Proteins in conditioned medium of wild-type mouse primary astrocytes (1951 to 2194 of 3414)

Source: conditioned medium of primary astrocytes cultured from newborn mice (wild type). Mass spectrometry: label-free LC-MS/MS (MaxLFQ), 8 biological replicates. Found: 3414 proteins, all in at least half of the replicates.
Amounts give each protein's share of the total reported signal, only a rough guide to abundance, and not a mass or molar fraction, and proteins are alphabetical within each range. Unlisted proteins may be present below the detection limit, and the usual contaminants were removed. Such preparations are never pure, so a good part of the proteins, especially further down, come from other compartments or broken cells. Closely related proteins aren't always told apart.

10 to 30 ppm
4-aminobutyrate aminotransferase, mitochondrial (Abat): usual location: mitochondrion; Broad substrate specificity ATP-binding cassette transporter ABCG2 (Abcg2): usual location: cell membrane and apical cell membrane; 3-ketoacyl-CoA thiolase A, peroxisomal (Acaa1a/Acaa1b): usual location: peroxisome; Arf-GAP with coiled-coil, ANK repeat and PH domain-containing protein 2 (Acap2): usual location: endosome membrane and cell membrane; ADAMTS-like protein 1 (Adamtsl1): usual location: secreted and extracellular space; Adipose-secreted signaling protein (Adissp): usual location: secreted; 2-aminoethanethiol dioxygenase (Ado); Aldehyde dehydrogenase, mitochondrial (Aldh2): usual location: mitochondrion; N-acetylglucosamine-6-phosphate deacetylase (Amdhd2); Angiopoietin-1 (Angpt1): usual location: secreted; AP-1 complex subunit sigma-1A (Ap1s1): usual location: Golgi and cytoplasmic vesicle membrane; AP-3 complex subunit mu-1 (Ap3m1): usual location: Golgi and cytoplasmic vesicle membrane; Aquaporin-4 (Aqp4): usual location: cell membrane and basolateral cell membrane; Rho GTPase-activating protein 17 (Arhgap17): usual location: membrane and cytoplasm; Rho guanine nucleotide exchange factor 18 (Arhgef18): usual location: cytoplasm and cytoskeleton; ADP-ribosylation factor-like protein 1 (Arl1): usual location: Golgi and membrane; ADP-ribosylation factor-like protein 2-binding protein (Arl2bp): usual location: cytoplasm and mitochondrion; Arylsulfatase A (Arsa): usual location: endoplasmic reticulum and lysosome; Aspartyl/asparaginyl beta-hydroxylase (Asph): usual location: endoplasmic reticulum and sarcoplasmic reticulum membrane; Sodium/potassium-transporting ATPase subunit beta-3 (Atp1b3): usual location: apical cell membrane and basolateral cell membrane; V-type proton ATPase subunit F (Atp6v1f): usual location: cytoplasmic vesicle and secretory vesicle; Ataxin-1 (Atxn1): usual location: cytoplasm and nucleus; BAG family molecular chaperone regulator 5 (Bag5); B-cell receptor-associated protein 31 (Bcap31): usual location: endoplasmic reticulum; Bcl-2-like protein 13 (Bcl2l13): usual location: mitochondrion.
Dual E2 ubiquitin-conjugating enzyme/E3 ubiquitin-protein ligase BIRC6 (Birc6): usual location: Golgi and endosome; BolA-like protein 2 (Bola2): usual location: cytoplasm and nucleus; Biotinidase (Btd): usual location: secreted and extracellular space; Calcium/calmodulin-dependent protein kinase type II subunit alpha (Camk2a): usual location: cytoplasm and synapse; Calpain-1 catalytic subunit (Capn1): usual location: cytoplasm and cell membrane; Caveolin-1 (Cav1): usual location: Golgi and cell membrane; E3 ubiquitin-protein ligase CBL (Cbl): usual location: cytoplasm and cell membrane; Coiled-coil domain-containing protein 22 (Ccdc22): usual location: endosome and cytoplasm; G1/S-specific cyclin-D1 (Ccnd1): usual location: nucleus and cytoplasm; Copper chaperone for superoxide dismutase (Ccs): usual location: cytoplasm; Cyclin-dependent kinase 6 (Cdk6): usual location: cytoplasm and nucleus; Centrosomal protein of 170 kDa (Cep170): usual location: cytoplasm and cytoskeleton; Rab proteins geranylgeranyltransferase component A 1 (Chm): usual location: cytoplasm and cytosol; Creatine kinase M-type (Ckm): usual location: cytoplasm; Citramalyl-CoA lyase, mitochondrial (Clybl): usual location: mitochondrion; 2',3'-cyclic-nucleotide 3'-phosphodiesterase (Cnp): usual location: membrane and melanosome; Bifunctional coenzyme A synthase (Coasy): usual location: cytoplasm and mitochondrion; Cochlin (Coch): usual location: secreted and extracellular space; COMM domain-containing protein 5 (Commd5): usual location: nucleus and cytoplasm; Cartilage oligomeric matrix protein (Comp): usual location: secreted and extracellular space; Coatomer subunit zeta-2 (Copz2): usual location: cytoplasm and cytosol; Coronin-7 (Coro7): usual location: Golgi and cytoplasmic vesicle; Cytochrome c oxidase copper chaperone (Cox17): usual location: mitochondrion and cytoplasm; Cytochrome c oxidase subunit 5B, mitochondrial (Cox5b): usual location: mitochondrion; Copine-2 (Cpne2): usual location: cytoplasm and nucleus.
Cleavage and polyadenylation specificity factor subunit 6 (Cpsf6): usual location: nucleus and nucleoplasm; Probable carboxypeptidase X1 (Cpxm1): usual location: secreted; Protein crumbs homolog 2 (Crb2): usual location: apical cell membrane; Cytokine receptor-like factor 1 (Crlf1): usual location: secreted; Casein kinase II subunit alpha (Csnk2a1): usual location: nucleus; Cullin-4A (Cul4a); Spliceosome-associated protein CWC15 homolog (Cwc15): usual location: nucleus; CYFIP-related Rac1 interactor A (Cyria): usual location: membrane; DAZ-associated protein 1 (Dazap1): usual location: cytoplasm and nucleus; Serine/threonine-protein kinase DCLK1 (Dclk1); Epithelial discoidin domain-containing receptor 1 (Ddr1): usual location: cell membrane; 2,4-dienoyl-CoA reductase [(3E)-enoyl-CoA-producing], mitochondrial (Decr1): usual location: mitochondrion; Protein diaphanous homolog 1 (Diaph1): usual location: cell membrane and cell projection; Dystrophin (Dmd): usual location: cell membrane and sarcolemma; DnaJ homolog subfamily B member 1 (Dnajb1): usual location: cytoplasm and nucleus; DnaJ homolog subfamily B member 2 (Dnajb2): usual location: cytoplasm and nucleus; DnaJ homolog subfamily C member 9 (Dnajc9): usual location: nucleus and cytoplasm; Deoxyribonuclease-2-alpha (Dnase2): usual location: lysosome; 5-hydroxymethyl-dUMP N-hydrolase (Dnph1): usual location: cytoplasm and nucleus; Dipeptidyl peptidase 2 (Dpp7): usual location: lysosome and cytoplasmic vesicle; Protein dpy-30 homolog (Dpy30): usual location: nucleus and Golgi; Dynein light chain Tctex-type 1 (Dynlt1): usual location: Golgi and cytoplasm; Elongation factor-like GTPase 1 (Efl1); Epidermal growth factor receptor (Egfr): usual location: cell membrane and endoplasmic reticulum; EH domain-containing protein 2 (Ehd2): usual location: cell membrane and membrane.
Translation initiation factor eIF2B subunit epsilon (Eif2b5): usual location: cytoplasm and cytosol; Eukaryotic translation initiation factor 4E-binding protein 1 (Eif4ebp1): usual location: cytoplasm and nucleus; Alpha-endosulfine (Ensa): usual location: cytoplasm; Transcription and mRNA export factor ENY2 (Eny2): usual location: nucleus and nucleoplasm; Epsin-2 (Epn2): usual location: cytoplasm; Exostosin-like 2 (Extl2): usual location: endoplasmic reticulum; FAS-associated factor 1 (Faf1): usual location: nucleus; Fumarylacetoacetase (Fah); Gamma-aminobutyric acid receptor-associated protein-like 2 (Gabarapl2): usual location: cytoplasmic vesicle and autophagosome; Galactose mutarotase (Galm): usual location: cytoplasm; Golgi-associated kinase 1B (Gask1b): usual location: Golgi; ADP-ribosylation factor-binding protein GGA1 (Gga1): usual location: Golgi and endosome membrane; Alpha-galactosidase A (Gla): usual location: lysosome; Glycolipid transfer protein (Gltp): usual location: cytoplasm; GMP reductase 2 (Gmpr2); Guanine nucleotide-binding protein G(I)/G(S)/G(O) subunit gamma-5 (Gng5): usual location: cell membrane; Phospholipid hydroperoxide glutathione peroxidase GPX4 (Gpx4): usual location: mitochondrion and cytoplasm; Glutathione peroxidase 7 (Gpx7): usual location: secreted; Glycogen [starch] synthase, muscle (Gys1); Heme-binding protein 1 (Hebp1): usual location: cytoplasm; E3 ubiquitin-protein ligase HECTD1 (Hectd1); 3-hydroxyisobutyrate dehydrogenase, mitochondrial (Hibadh): usual location: mitochondrion; Adenosine 5'-monophosphoramidase HINT2 (Hint2): usual location: mitochondrion; Heterogeneous nuclear ribonucleoprotein A0 (Hnrnpa0): usual location: nucleus; Heterogeneous nuclear ribonucleoprotein H2 (Hnrnph2): usual location: nucleus and nucleoplasm.
HCLS1-binding protein 3 (Hs1bp3); 17S U2 SnRNP complex component HTATSF1 (Htatsf1): usual location: nucleus and chromosome; Interferon alpha/beta receptor 2 (Ifnar2): usual location: cell membrane and secreted; Intraflagellar transport protein 25 homolog (Ift25): usual location: cell projection and cilium; Importin-11 (Ipo11): usual location: cytoplasm and nucleus; Interferon regulatory factor 3 (Irf3): usual location: cytoplasm and nucleus; Integrin alpha-V (Itgav): usual location: cell membrane and cell junction; Integrin beta-8 (Itgb8): usual location: cell membrane; KN motif and ankyrin repeat domain-containing protein 4 (Kank4): usual location: cytoplasm; Kinesin light chain 2 (Klc2): usual location: cytoplasm and cytoskeleton; Ragulator complex protein LAMTOR2 (Lamtor2): usual location: late endosome membrane and lysosome; Ragulator complex protein LAMTOR5 (Lamtor5): usual location: lysosome and cytoplasm; La-related protein 1 (Larp1): usual location: cytoplasm and cytoplasmic granule; Low-density lipoprotein receptor-related protein 8 (Lrp8): usual location: cell membrane and secreted; U6 snRNA-associated Sm-like protein LSm6 (Lsm6): usual location: cytoplasm and nucleus; Lymphocyte-specific protein 1 (Lsp1): usual location: cell membrane; Putative RNA-binding protein Luc7-like 2 (Luc7l2/Luc7l): usual location: nucleus and nucleoplasm; Leucine zipper protein 2 (Luzp2): usual location: secreted; Melanoma-associated antigen D1 (Maged1): usual location: nucleus and cytoplasm; Alpha-mannosidase 2C1 (Man2c1): usual location: cytoplasm; Mitogen-activated protein kinase kinase kinase 15 (Map3k15); Microtubule-associated protein 6 (Map6): usual location: cytoplasm and cytoskeleton; Mitogen-activated protein kinase 9 (Mapk9): usual location: cytoplasm and nucleus; Muscleblind-like protein 1 (Mbnl1): usual location: nucleus and cytoplasm; Protein MEMO1 (Memo1).
Hepatocyte growth factor receptor (Met): usual location: membrane; Methyltransferase-like 26 (Mettl26); Melanoma-derived growth regulatory protein (Mia): usual location: secreted; [F-actin]-monooxygenase MICAL1 (Mical1): usual location: cytoplasm and cytoskeleton; Migration and invasion enhancer 1 (Mien1): usual location: cytoplasm and cytosol; Protein MIX23 (Mix23); Stromelysin-3 (Mmp11): usual location: secreted and extracellular space; Matrix metalloproteinase-14 (Mmp14): usual location: cell membrane and melanosome; MOB-like protein phocein (Mob4): usual location: cytoplasm and perinuclear region; 55 kDa erythrocyte membrane protein (Mpp1): usual location: cell membrane and cell projection; Methionine-R-sulfoxide reductase B3, mitochondrial (Msrb3): usual location: endoplasmic reticulum; c-Myc-binding protein (Mycbp): usual location: cytoplasm and nucleus; Myoferlin (Myof): usual location: cell membrane and nucleus; N-alpha-acetyltransferase 10 (Naa10/Naa11): usual location: cytoplasm and nucleus; NAD kinase 2, mitochondrial (Nadk2): usual location: mitochondrion; Bifunctional heparan sulfate N-deacetylase/N-sulfotransferase 1 (Ndst1): usual location: Golgi; Cytochrome c oxidase subunit NDUFA4 (Ndufa4): usual location: mitochondrion; NADH dehydrogenase [ubiquinone] iron-sulfur protein 6, mitochondrial (Ndufs6): usual location: mitochondrion; Adaptin ear-binding coat-associated protein 1 (Necap1): usual location: cytoplasmic vesicle and clathrin-coated vesicle membrane; Beta-nerve growth factor (Ngf): usual location: secreted and endosome lumen; Protein NipSnap homolog 3B (Nipsnap3b): usual location: cytoplasm and cytosol; Glycylpeptide N-tetradecanoyltransferase 2 (Nmt2): usual location: cytoplasm and membrane; RNA cytosine C(5)-methyltransferase NSUN2 (Nsun2): usual location: nucleus and nucleolus; Cytosolic Fe-S cluster assembly factor NUBP2 (Nubp2): usual location: nucleus and cytoplasm; NudC domain-containing protein 3 (Nudcd3).
Bis(5'-nucleosyl)-tetraphosphatase [asymmetrical] (Nudt2); Osteomodulin (Omd): usual location: secreted and extracellular space; tRNA N6-adenosine threonylcarbamoyltransferase (Osgep): usual location: cytoplasm and nucleus; MLV-related proviral Env polyprotein (P10404): usual location: virion membrane and cell membrane; Prolyl 3-hydroxylase 1 (P3h1): usual location: endoplasmic reticulum and secreted; Polyadenylate-binding protein 2 (Pabpn1): usual location: cytoplasm and nucleus; Phosphoenolpyruvate carboxykinase [GTP], mitochondrial (Pck2): usual location: mitochondrion; Programmed cell death protein 6 (Pdcd6): usual location: endoplasmic reticulum and cytoplasmic vesicle; Peflin (Pef1): usual location: cytoplasm and endoplasmic reticulum; Peroxisomal targeting signal 1 receptor (Pex5): usual location: cytoplasm and cytosol; Pleckstrin homology-like domain family B member 1 (Phldb1); Peptidyl-prolyl cis-trans isomerase NIMA-interacting 4 (Pin4): usual location: nucleus and nucleolus; PITH domain-containing protein 1 (Pithd1): usual location: cytoplasm; Serine/threonine-protein kinase N2 (Pkn2): usual location: cytoplasm and nucleus; Peptidyl-prolyl cis-trans isomerase H (Ppih): usual location: nucleus and cytoplasm; Protein phosphatase 1 regulatory subunit 14B (Ppp1r14b): usual location: cytoplasm; Serine/threonine-protein phosphatase 2A catalytic subunit alpha isoform (Ppp2ca): usual location: cytoplasm and nucleus; Serine/threonine-protein phosphatase 2A 56 kDa regulatory subunit alpha isoform (Ppp2r5a): usual location: cytoplasm and nucleus; Serine/threonine-protein phosphatase 4 regulatory subunit 2 (Ppp4r2): usual location: cytoplasm and cytoskeleton; 5'-AMP-activated protein kinase catalytic subunit alpha-1 (Prkaa1): usual location: cytoplasm and nucleus; cAMP-dependent protein kinase type II-beta regulatory subunit (Prkar2b): usual location: cytoplasm and cell membrane; Prominin-1 (Prom1): usual location: apical cell membrane and cell projection; Protein PRRC1 (Prrc1): usual location: Golgi and cytoplasm; Protein PRRC2C (Prrc2c): usual location: cytoplasm and stress granule; PC4 and SFRS1-interacting protein (Psip1): usual location: nucleus.
Focal adhesion kinase 1 (Ptk2): usual location: cell junction and focal adhesion; Putative peptidyl-tRNA hydrolase PTRHD1 (Ptrhd1); Parvalbumin alpha (Pvalb); Ras-related protein Rab-18 (Rab18): usual location: endoplasmic reticulum and Golgi; Ras-related protein Rab-5B (Rab5b): usual location: cell membrane and early endosome membrane; Ras-related protein Rap-2c (Rap2c): usual location: cytoplasm and recycling endosome membrane; Transcription factor p65 (Rela): usual location: nucleus and cytoplasm; RAB11-binding protein RELCH (Relch): usual location: recycling endosome and Golgi; Rho-related GTP-binding protein RhoG (Rhog): usual location: cell membrane; Antiviral innate immune response receptor RIG-I (Rigi): usual location: cytoplasm and cell projection; Receptor-interacting serine/threonine-protein kinase 1 (Ripk1): usual location: cytoplasm and cell membrane; Regulator of microtubule dynamics protein 1 (Rmdn1): usual location: cytoplasm and cytoskeleton; E3 ubiquitin-protein ligase RNF114 (Rnf114): usual location: cytoplasm and nucleus; E3 ubiquitin-protein ligase RNF14 (Rnf14): usual location: cytoplasm and nucleus; mRNA cap guanine-N(7) methyltransferase (Rnmt): usual location: nucleus; Replication protein A 32 kDa subunit (Rpa2): usual location: nucleus and pml body; RNA polymerase II-associated protein 3 (Rpap3); Large ribosomal subunit protein eL34 (Rpl34): usual location: cytoplasm and cytosol; Large ribosomal subunit protein eL43 (Rpl37a): usual location: cytoplasm; Ras-related protein R-Ras (Rras): usual location: cell membrane; Ribonucleoside-diphosphate reductase large subunit (Rrm1): usual location: cytoplasm; RNA 3'-terminal phosphate cyclase (RtcA): usual location: nucleus and nucleoplasm; Secernin-2 (Scrn2); Serine dehydratase-like (Sdsl); Selenoprotein P (Selenop): usual location: secreted.
Semaphorin-3E (Sema3e): usual location: secreted; Semaphorin-6A (Sema6a): usual location: cell membrane; Septin-10 (Septin10): usual location: cytoplasm and cytoskeleton; Neuronal-specific septin-3 (Septin3): usual location: cytoplasm and cytoskeleton; Endophilin-A2 (Sh3gl1): usual location: cytoplasm and early endosome membrane; Solute carrier family 25 member 3 (Slc25a3): usual location: mitochondrion; Solute carrier family 38 member 10 (Slc38a10): usual location: membrane; Slit homolog 3 protein (Slit3): usual location: secreted; Structural maintenance of chromosomes protein 1A (Smc1a): usual location: nucleus and chromosome; Spermine synthase (Sms); Small nuclear ribonucleoprotein E (Snrpe): usual location: cytoplasm and cytosol; Alpha-1-syntrophin (Snta1): usual location: cell membrane and sarcolemma; NHP2-like protein 1 (Snu13): usual location: nucleus and nucleolus; Cytospin-A (Specc1l): usual location: cytoplasm and cytoskeleton; Steroid receptor RNA activator 1 (Sra1): usual location: nucleus and cytoplasm; Proto-oncogene tyrosine-protein kinase Src (Src): usual location: cell membrane and mitochondrion; Signal recognition particle subunit SRP54 (Srp54): usual location: nucleus and cytoplasm; Serine/arginine-rich splicing factor 5 (Srsf5): usual location: nucleus; Serine/arginine-rich splicing factor 9 (Srsf9): usual location: nucleus; Sulfiredoxin-1 (Srxn1): usual location: cytoplasm; Soluble scavenger receptor cysteine-rich domain-containing protein SSC5D (Ssc5d): usual location: secreted and cytoplasm; E3 ubiquitin-protein ligase CHIP (Stub1): usual location: cytoplasm and nucleus; Formylglycine-generating enzyme (Sumf1): usual location: endoplasmic reticulum; Transcription elongation factor SPT5 (Supt5h): usual location: nucleus; Synapsin-2 (Syn2): usual location: synapse.
Synaptopodin (Synpo): usual location: cytoplasm and cytoskeleton; THUMP domain-containing protein 1 (Thumpd1); Nucleolysin TIAR (Tial1): usual location: nucleus and cytoplasm; Mitochondrial import inner membrane translocase subunit Tim8 B (Timm8b): usual location: mitochondrion; Tubulointerstitial nephritis antigen-like (Tinagl1): usual location: secreted; TOM1-like protein 1 (Tom1l1): usual location: Golgi and endosome membrane; Thiopurine S-methyltransferase (Tpmt): usual location: cytoplasm; Trafficking protein particle complex subunit 4 (Trappc4): usual location: postsynaptic cell membrane and Golgi; TSC22 domain family protein 4 (Tsc22d4): usual location: nucleus and cytoplasm; Thiosulfate sulfurtransferase (Tst): usual location: mitochondrion; UBX domain-containing protein 7 (Ubxn7): usual location: nucleus; Pantetheinase (Vnn1): usual location: cell membrane; Vacuolar protein-sorting-associated protein 25 (Vps25): usual location: cytoplasm and endosome membrane; Vacuolar protein-sorting-associated protein 36 (Vps36): usual location: cytoplasm and endosome; WASH complex subunit 1 (Washc1): usual location: early endosome membrane and recycling endosome membrane; WD repeat domain phosphoinositide-interacting protein 2 (Wipi2): usual location: preautophagosomal structure membrane; Y-box-binding protein 3 (Ybx3): usual location: cytoplasm and nucleus; YTH domain-containing family protein 3 (Ythdf3): usual location: cytoplasm and cytosol; Zinc finger protein 428 (Znf428).